== Soluble proteome of Streptomyces globisporus mycelium grown in ISP-4 broth ==

A Streptomyces globisporus strain isolated from the rhizosphere of a wild medicinal plant was grown for three days in ISP-4, an inorganic salts–starch medium. Mycelium was harvested and sonicated, and the soluble intracellular proteins left after high-speed centrifugation were analysed by shotgun proteomics. The work supports a search for new bioactive compounds, which Streptomyces make through secondary metabolism.

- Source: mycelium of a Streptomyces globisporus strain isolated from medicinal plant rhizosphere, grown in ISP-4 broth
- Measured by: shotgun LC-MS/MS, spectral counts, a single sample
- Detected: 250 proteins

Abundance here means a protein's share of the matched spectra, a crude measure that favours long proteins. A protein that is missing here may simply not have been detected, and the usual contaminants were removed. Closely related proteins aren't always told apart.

rank	symbol	accession	description	share (ppm)
1	metE	A0ABN8VG45	5-methyltetrahydropteroyltriglutamate--homocysteine methyltransferase	55000
2	groEL	A0ABN8UUR1	Chaperonin GroEL	36000
3	gap	A0A423V5X3	Type I glyceraldehyde-3-phosphate dehydrogenase	35000
4	tuf	A0ABN8UYK9	Elongation factor Tu	28000
5	SGL43_05262	A0ABM9H3L1	Peptidase S8 and S53, subtilisin, kexin, sedolisin	22000
6	SGL43_07311	A0ABM9H9B3	Isocitrate dehydrogenase	20000
7	D3105_08135	A0A2U8NUJ5	Small ribosomal subunit protein bS1	17000
8	D3105_21955	A0A2U8NS91	Citrate synthase	17000
9	SGL43_02042	A0ABN8UXH5	Aconitate hydratase	17000
10	rpoC	A0ABM9GSV6	DNA-directed RNA polymerase subunit beta'	15000
11	Q8GMI3	Q8GMI3	UvrABC system protein A	15000
12	SGL43_01283	A0ABM9GSB4	Dihydrolipoyl dehydrogenase	14000
13	atpA	A0ABN8UT89	ATP synthase subunit alpha	13000
14	ilvC	A0ABM9GPG8	Ketol-acid reductoisomerase (NADP(+))	12000
15	atpD	A0ABM9GRH9	ATP synthase subunit beta	11000
16	rpsE	A0A423V2L3	Small ribosomal subunit protein uS5	11000
17	rpsB	A0ABN8UUG4	Small ribosomal subunit protein uS2	11000
18	rpsD	A0ABM9H140	Small ribosomal subunit protein uS4	10000
19	pnp	A0ABN8UVS2	Polyribonucleotide nucleotidyltransferase	10000
20	SGL43_01338	A0ABM9GUI5	Maltodextrin ABC transporter, substrate-binding protein MdxE	10000
21	SGL43_01484	A0ABM9GSL6	Tellurium resistance protein TerD	8800
22	SGL43_02051	A0ABM9GU71	ABC transporter, substrate-binding protein (Cluster 2, ribose/xylose/arabinose/galactose)	8800
23	rpoB	A0A423V2N4	DNA-directed RNA polymerase subunit beta	8800
24	rplQ	A0A2U8NMD8	Large ribosomal subunit protein bL17	8600
25	rpsG	A0ABM9GTD9	Small ribosomal subunit protein uS7	8400
26	fbaA	A0A927BKF2	Fructose-bisphosphate aldolase	8400
27	rpoA	A0A2U8NMM2	DNA-directed RNA polymerase subunit alpha	8100
28	SGL43_01606	A0ABM9GUY5	Superoxide dismutase	7900
29	SGL43_07126	A0ABN8VB60	ATP-dependent Clp protease, ATP-binding subunit ClpC	7900
30	SGL43_06766	A0ABM9H7S0	ABC transporter, substrate-binding protein (Cluster 5, nickel/peptides/opines)	7900
31	SGL43_00231	A0ABM9GPF3	D-3-phosphoglycerate dehydrogenase	7900
32	SGL43_03922	A0ABM9GZX2	Inositol-1-phosphate synthase (EC)	7700
33	D3105_07050	A0A423V3M8	Multifunctional 2-oxoglutarate metabolism enzyme	7700
34	D3105_04460	A0A423V561	Sulfurtransferase	7700
35	rplE	A0A423V2M1	Large ribosomal subunit protein uL5	7400
36	rpsC	A0ABN8UUH0	Small ribosomal subunit protein uS3	7200
37	mdh	A0ABM9GRL2	Malate dehydrogenase	7200
38	D3105_07505	A0A2U8NQP7	Tellurium resistance protein TerD	7200
39	fusA	A0A423V2J0	Elongation factor G	7000
40	dnaK	A0ABM9GXV1	Chaperone protein DnaK	7000
41	ppc	A0A423UXY7	Phosphoenolpyruvate carboxylase	7000
42	tsf	A0ABM9GP53	Elongation factor Ts	7000
43	SGL43_03767	A0ABN8V573	Aerobic cobaltochelatase CobN subunit (EC)	7000
44	ahcY	A0ABM9H7V4	Adenosylhomocysteinase	7000
45	pdxS	A0A2U8NV35	Pyridoxal 5'-phosphate synthase subunit PdxS	6500
46	SGL43_03138	A0ABN8V0S8	YbjN domain-containing protein	6000
47	SGL43_01335	A0ABM9GT37	Alpha-glucosidase (EC)	5600
48	SGL43_01120	A0ABM9GRP8	Glutamate synthase	5600
49	Q8GMG5	Q8GMG5	Haloacetate dehalogenase	5300
50	pgk	A0A423V665	Phosphoglycerate kinase	5300
51	serC	A0ABM9GQJ6	Phosphoserine aminotransferase	5100
52	rplM	A0ABM9GR96	Large ribosomal subunit protein uL13	5100
53	Q8GMG2	Q8GMG2	C-domain type II peptide synthetase	5100
54	SGL43_02451	A0ABN8UYR5	Aminotransferase class I/classII large domain-containing protein	4900
55	SGL43_01589	A0ABM9GSZ0	Serine protease (Putative secreted protein)	4900
56	rpsM	A0ABM9GRA0	Small ribosomal subunit protein uS13	4900
57	ID875_02820	A0A927BH99	Helix-turn-helix domain-containing protein	4900
58	Q8GMI7	Q8GMI7	Truncated methionine synthase-like protein	4600
59	rpsH	A0ABM9GR72	Small ribosomal subunit protein uS8	4600
60	SGL43_03765	A0ABN8V2H2	Secreted protein	4600
61	arc	A0ABM9H1I6	AAA ATPase forming ring-shaped complexes	4600
62	groES	A0A2U8NMM5	Co-chaperonin GroES	4400
63	pepA	A0ABM9GS58	Probable cytosol aminopeptidase	4400
64	tpiA	A0ABM9H2H5	Triosephosphate isomerase	4200
65	rplD	A0ABM9GSW8	Large ribosomal subunit protein uL4	4200
66	SGL43_01080	A0ABN8UUX1	Succinate dehydrogenase flavoprotein subunit	4200
67	SGL43_04824	A0ABM9H2G1	Transketolase	4200
68	SGL43_00442	A0ABM9GPZ2	Uncharacterized protein	4200
69	D3105_12015	A0A423V116	Co-chaperone YbbN	3900
70	D3105_29850	A0A423URP7	Branched-chain amino acid ABC transporter substrate-binding protein	3900
71	rplA	A0A927BKQ2	Large ribosomal subunit protein uL1	3900
72	SGL43_04287	A0ABM9H0Y1	Peptidyl-prolyl cis-trans isomerase	3900
73	katG	A0A423UX95	Catalase-peroxidase	3900
74	Q8GMH6	Q8GMH6	Epoxide hydrolase	3700
75	SGL43_03339	A0ABN8V497	Threonine synthase	3700
76	SGL43_01284	A0ABM9GSL2	Dihydrolipoamide acetyltransferase component of pyruvate dehydrogenase complex	3700
77	rplF	A0A927GN62	Large ribosomal subunit protein uL6	3700
78	ID875_15600	A0A927BKG1	DUF3107 domain-containing protein	3700
79	acpP	A0A2U8NSV4	Acyl carrier protein	3500
80	rplB	A0ABN8UUH1	Large ribosomal subunit protein uL2	3500
81	rplJ	A0A423V2I6	Large ribosomal subunit protein uL10	3500
82	SGL43_01488	A0ABN8UZM7	Pyruvate dehydrogenase E1 component	3500
83	SGL43_01647	A0ABM9GTB3	UDP-N-acetyl-D-mannosaminuronic acid dehydrogenase	3200
84	rplP	A0A2U8NMH0	Large ribosomal subunit protein uL16	3200
85	SGL43_05671	A0ABN8VCB9	ABC transporter, ATP-binding protein (Cluster 1, maltose/g3p/polyamine/iron) ABC transporter, ATP-binding protein (Cluster 10, nitrate/sulfonate/bicarbonate)	3200
86	rplC	A0A2U8NMQ9	Large ribosomal subunit protein uL3	3200
87	htpG	A0ABN8V391	Chaperone protein HtpG	3200
88	guaB	A0ABN8UUT0	Inosine-5'-monophosphate dehydrogenase	3000
89	SGL43_02452	A0ABN8V2G8	L-lactate dehydrogenase	2800
90	D3105_15485	A0A423UZB6	Iron-sulfur cluster assembly accessory protein	2800
91	SGL43_03984	A0ABM9H046	Xaa-Pro aminopeptidase	2800
92	hflB	A0A423UYG7	ATP-dependent zinc metalloprotease FtsH	2800
93	leuB	A0A423UQR3	3-isopropylmalate dehydrogenase	2800
94	SGL43_05707	A0ABN8V762	Heparin-binding hemagglutinin	2800
95	SGL43_05077	A0ABN8V7Y2	Phosphoglucomutase (EC)	2600
96	SGL43_03572	A0ABM9GZ75	Tellurium resistance protein TerD	2600
97	moeZ	A0A2U8NL59	Probable adenylyltransferase/sulfurtransferase MoeZ	2600
98	SGL43_05142	A0ABM9H3A4	FIG015287: Zinc protease	2600
99	SGL43_05319	A0ABN8V678	Cystathionine gamma-lyase (EC)	2600
100	SGL43_05143	A0ABN8V5V5	FIG015547: peptidase, M16 family	2600
101	dnaN	A0A927GME7	Beta sliding clamp	2600
102	rpsO	A0ABM9GNW9	Small ribosomal subunit protein uS15	2600
103	SGL43_06853	A0ABM9H811	Roadblock/LC7 domain-containing protein	2600
104	SGL43_02454	A0ABM9GVB5	TauD/TfdA-like domain-containing protein	2600
105	SGL43_01660	A0ABM9GV45	Zn-dependent protease with chaperone function	2600
106	D3105_15470	A0A423UZA5	Carbohydrate kinase family protein	2600
107	rplT	A0A2U8NV05	Large ribosomal subunit protein bL20	2300
108	D3105_24600	A0A2U8NLE4	Ferredoxin	2300
109	SGL43_04152	A0ABM9H0J6	Probable carboxyvinyl-carboxyphosphonate phosphorylmutase (EC)	2300
110	trxB	A0A927BKB6	Thioredoxin reductase	2300
111	Q8GMG0	Q8GMG0	MIO-dependent tyrosine 2,3-aminomutase	2300
112	SGL43_06456	A0ABN8VEE1	Hydrolase	2300
113	SGL43_05195	A0ABN8V5W0	ABC transporter, substrate-binding protein (Cluster 3, basic aa/glutamine/opines)	2300
114	SGL43_04414	A0ABN8V5T9	Aldehyde dehydrogenase	2300
115	SGL43_07271	A0ABM9H975	Mannose-1-phosphate guanylyltransferase / Phosphomannomutase (EC)	2300
116	rho	A0ABN8UTA6	Transcription termination factor Rho	2100
117	SGL43_05503	A0ABM9H4B9	DUF885 domain-containing protein	2100
118	rpsI	A0ABM9GTH5	Small ribosomal subunit protein uS9	2100
119	rplI	A0A927BKC7	Large ribosomal subunit protein bL9	2100
120	bipA	A0ABM9H7T0	Large ribosomal subunit assembly factor BipA	2100
121	D3105_03375	A0A2U8NNA6	Anti-sigma factor antagonist	2100
122	SGL43_05171	A0ABM9H3E9	Vitamin B12-dependent ribonucleotide reductase	2100
123	SGL43_01298	A0ABM9GUC4	Glutamine synthetase	2100
124	Q8GMG7	Q8GMG7	Coenzyme F390 synthase-like protein	2100
125	rplN	A0A2U8NMQ2	Large ribosomal subunit protein uL14	2100
126	D3105_29025	A0A423US15	Phage tail sheath family protein	2100
127	atpG	A0ABM9GQ20	ATP synthase gamma chain	2100
128	mtrA	A0A927BIZ4	DNA-binding response regulator MtrA	1900
129	ID875_07990	A0A927BJE6	PH domain-containing protein	1900
130	SGL43_04714	A0ABM9H242	Enoyl-[acyl-carrier-protein] reductase	1900
131	tal	A0ABM9H2A7	Transaldolase	1900
132	ilvN	A0A2U8NK82	Acetolactate synthase small subunit	1900
133	D3105_22645	A0A2U8NNR7	CRP-like cAMP-activated global transcriptional regulator	1900
134	grpE	A0A423US42	Protein GrpE	1900
135	pgi	A0A927BKY3	Glucose-6-phosphate isomerase	1900
136	SGL43_00446	A0ABM9GRG2	3-hydroxybutyryl-CoA dehydrogenase )	1900
137	rplL	A0A927BLH0	Large ribosomal subunit protein bL12	1600
138	rpsJ	A0A2U8NME1	Small ribosomal subunit protein uS10	1600
139	D3105_07980	A0A2U8NRJ8	DNA-binding protein HU 1	1600
140	SGL43_00404	A0ABM9GQ01	Pyruvate kinase	1600
141	SGL43_04854	A0ABN8V598	Tellurium resistance protein TerD	1600
142	infC	A0ABN8V945	Translation initiation factor IF-3	1600
143	rpmC	A0A2U8NMW7	Large ribosomal subunit protein uL29	1600
144	metK	A0A423USB5	S-adenosylmethionine synthase	1600
145	ngcE	A0A2U8NJH3	ABC transporter, substrate-binding protein (Cluster 1, maltose/g3p/polyamine/iron)	1600
146	clpP	A0ABM9GT19	ATP-dependent Clp protease proteolytic subunit	1600
147	SGL43_00234	A0ABM9GPF2	Acetolactate synthase	1600
148	SGL43_03216	A0ABN8V5J4	Aspartokinase	1600
149	D3105_15425	A0A423UZA6	Cytochrome bc1 complex Rieske iron-sulfur subunit	1400
150	glyQS	A0A423UVI8	Glycine--tRNA ligase	1400
151	SGL43_04562	A0ABN8V590	Formaldehyde dehydrogenase MscR, NAD/mycothiol-dependent	1400
152	ileS	A0ABN8UXN6	Isoleucine--tRNA ligase	1400
153	pafA	A0ABN8V6L1	Pup--protein ligase	1400
154	apeB	A0A423UU10	Probable M18 family aminopeptidase 2	1400
155	SGL43_04485	A0ABM9H1G5	Phosphoenolpyruvate-protein phosphotransferase	1400
156	SGL43_01220	A0ABM9GS19	Phospho-2-dehydro-3-deoxyheptonate aldolase	1400
157	D3105_20960	A0A423UWA3	Aldo/keto reductase	1400
158	secA	A0A423UU41	Protein translocase subunit SecA	1400
159	ettA	A0A423V2C4	Energy-dependent translational throttle protein EttA	1400
160	D3105_12140	A0A2U8NKW2	Cellulose-binding protein	1400
161	D3105_21880	A0A2U8NVY5	30S ribosomal protein S13	1400
162	D3105_17590	A0A423UY07	DUF3710 domain-containing protein	1400
163	D3105_05390	A0A423V4I3	Glycosyltransferase family 2 protein	1400
164	rplS	A0A927BN20	Large ribosomal subunit protein bL19	1400
165	rnj	A0ABM9GP96	Ribonuclease J	1400
166	SGL43_02501	A0ABM9GVE9	Serine--tRNA ligase	1400
167	leuS	A0ABM9GV63	Leucine--tRNA ligase	1200
168	SGL43_03932	A0ABM9GZY3	Single-stranded DNA-binding protein	1200
169	aspS	A0A927BKH5	Aspartate--tRNA ligase	1200
170	def	A0A423UUY6	Peptide deformylase	1200
171	SGL43_05293	A0ABM9H3N6	biotin carboxylase	1200
172	SGL43_01079	A0ABN8UV00	Succinate dehydrogenase iron-sulfur subunit	1200
173	SGL43_04691	A0ABM9H211	Sporulation control protein Spo0M	1200
174	rplV	A0ABM9GR77	Large ribosomal subunit protein uL22	1200
175	D3105_10020	A0A423V2F4	(Fe-S)-binding protein	1200
176	leuC	A0A423V1V4	3-isopropylmalate dehydratase large subunit	1200
177	D3105_31585	A0A2U8NSC3	MoaD/ThiS family protein	1200
178	pyk	A0A927GP19	Pyruvate kinase	1200
179	upp	A0A927BK96	Uracil phosphoribosyltransferase	1200
180	atpH	A0ABN8UT78	ATP synthase subunit delta	1200
181	rpsL	A0A2U8NN25	Small ribosomal subunit protein uS12	1200
182	SGL43_00714	A0ABN8UTY4	citrate synthase (unknown stereospecificity)	1200
183	SGL43_04697	A0ABM9H222	ABC transporter, ATP-binding protein	1200
184	acsA	A0ABN8V3H5	Acetyl-coenzyme A synthetase	1200
185	purL	A0A423UYH2	Phosphoribosylformylglycinamidine synthase subunit PurL	1200
186	SGL43_03640	A0ABN8V4Y9	Heme-degrading protein MhuD (No EC)	930
187	SGL43_01119	A0ABN8UZ08	Glutamate synthase	930
188	prcA	A0ABN8V4G8	Proteasome subunit alpha	930
189	argG	A0ABN8V5K3	Argininosuccinate synthase	930
190	SGL43_05254	A0ABM9H3N7	ABC transporter substrate-binding protein PnrA-like domain-containing protein	930
191	gpmA	A0ABM9H4R3	2,3-bisphosphoglycerate-dependent phosphoglycerate mutase	930
192	SGL43_01761	A0ABM9GTW0	Glyoxalase/Bleomycin resistance-like N-terminal domain-containing protein	930
193	zwf	A0A423V687	Glucose-6-phosphate 1-dehydrogenase	930
194	fabF	A0A423UWG5	3-oxoacyl-[acyl-carrier-protein] synthase 2	930
195	D3105_01030	A0A2U8NTC0	Alkyl hydroperoxide reductase E	930
196	SGL43_03329	A0ABM9GXK5	Uncharacterized protein	930
197	SGL43_05596	A0ABM9H4J4	Hypoxanthine phosphoribosyltransferase	930
198	sucC	A0A927BK20	Succinate--CoA ligase	930
199	SGL43_01248	A0ABM9GU85	Cytochrome bc1 complex cytochrome b subunit	930
200	SGL43_04812	A0ABN8V563	Iron-sulfur cluster assembly ATPase protein SufC	930
201	SGL43_01351	A0ABM9GSE9	Glutamine synthetase type I (EC)	930
202	D3105_20540	A0A423UWQ9	Stress protein	930
203	folD	A0A423URJ8	Bifunctional protein FolD	930
204	D3105_30360	A0A423URF8	PTS glucose transporter subunit IIA	930
205	D3105_31610	A0A423UQR7	CysO-cysteine peptidase	930
206	rpmG	A0A2U8NMJ4	Large ribosomal subunit protein bL33	930
207	prs	A0ABN8V856	Ribose-phosphate pyrophosphokinase	930
208	infB	A0ABM9GNY8	Translation initiation factor IF-2	930
209	purM	A0A423UYB9	Phosphoribosylformylglycinamidine cyclo-ligase	930
210	D3105_18600	A0A423UXT5	Gfo/Idh/MocA family oxidoreductase	930
211	frr	A0A423US20	Ribosome-recycling factor	930
212	ilvD	A0A423UQS7	Dihydroxy-acid dehydratase	930
213	clpB	A0ABM9GXM0	Chaperone protein ClpB	930
214	ID875_12775	A0A927BJT5	Nucleotide-binding protein ID875_12775	930
215	SGL43_00898	A0ABM9GR51	Aminotransferase	930
216	argH	A0A423V1Z1	Argininosuccinate lyase	930
217	D3105_10180	A0A423V206	UTP--glucose-1-phosphate uridylyltransferase	700
218	ffh	A0A927BL72	Signal recognition particle protein	700
219	nusG	A0A927BLJ9	Transcription termination/antitermination protein NusG	700
220	ndk	A0A927GLQ3	Nucleoside diphosphate kinase	700
221	SGL43_00168	A0ABM9GPB2	Roadblock/LC7 protein, putative GTPase-activating (GAP) component of G-protein-coupled receptor (GPCR) system	700
222	rplR	A0ABM9GR95	Large ribosomal subunit protein uL18	700
223	SGL43_01270	A0ABM9GS68	Suppressor of sigma54-dependent transcription, PspA-like	700
224	SGL43_05763	A0ABM9H502	Nucleotide-binding protein	700
225	SGL43_06830	A0ABM9H7X8	Zn-dependent dipeptidase-like protein	700
226	SGL43_01005	A0ABN8UUP4	Inosine-5'-monophosphate dehydrogenase, catalytic domain (EC)	700
227	trpS	A0ABN8UUY5	Tryptophan--tRNA ligase	700
228	SGL43_02665	A0ABN8UZ94	L-malyl-CoA/beta-methylmalyl-CoA lyase (EC, actinobacterial type)	700
229	gmd	A0ABN8UZA8	GDP-mannose 4,6-dehydratase	700
230	mreB	A0ABN8V0F8	Cell shape-determining protein MreB	700
231	D3105_28425	A0A423USC6	Fumarate hydratase class I	700
232	prcB	A0A423V0H7	Proteasome subunit beta	700
233	D3105_11315	A0A423V1H1	glycogen phosphorylase	700
234	pyrH	A0A423US58	Uridylate kinase	700
235	SGL43_05311	A0ABM9H3Q6	Glutamate dehydrogenase	700
236	rpsP	A0A927BL75	Small ribosomal subunit protein bS16	700
237	ID875_18435	A0A927BLV1	cysteine desulfurase	700
238	SGL43_00546	A0ABM9GQA0	SAM-dependent methyltransferase	700
239	SGL43_02957	A0ABM9GWL9	Regulatory protein	700
240	SGL43_04370	A0ABM9H191	Uncharacterized DUF349-containing protein SCO1511	700
241	SGL43_05170	A0ABM9H3D7	TerD domain-containing protein	700
242	SGL43_05893	A0ABM9H5B5	Enoyl-CoA hydratase (EC)	700
243	rplO	A0A2U8NMV7	Large ribosomal subunit protein uL15	700
244	hemL	A0ABM9H5J3	Glutamate-1-semialdehyde 2,1-aminomutase	700
245	SGL43_01584	A0ABN8UW86	Aminopeptidase N	700
246	gatB	A0ABN8UWN9	Aspartyl/glutamyl-tRNA(Asn/Gln) amidotransferase subunit B	700
247	SGL43_04310	A0ABN8V8Z8	glycerophosphodiester phosphodiesterase	700
248	ppa	A0ABN8VC57	Inorganic pyrophosphatase	700
249	rplW	A0A2U8NMS3	Large ribosomal subunit protein uL23	700
250	rplY	A0ABN8VDB4	Large ribosomal subunit protein bL25	700

The most abundant proteins are core housekeeping machinery: the methionine synthase MetE, GroEL, glyceraldehyde-3-phosphate dehydrogenase, elongation factor Tu, RNA polymerase subunits and many ribosomal proteins. Citric acid cycle enzymes such as isocitrate dehydrogenase, citrate synthase and aconitase also rank highly. A maltodextrin-binding transporter protein and an alpha-glucosidase are prominent, consistent with growth on starch, and spectral counts tend to favour large proteins while this soluble extract under-represents membrane proteins.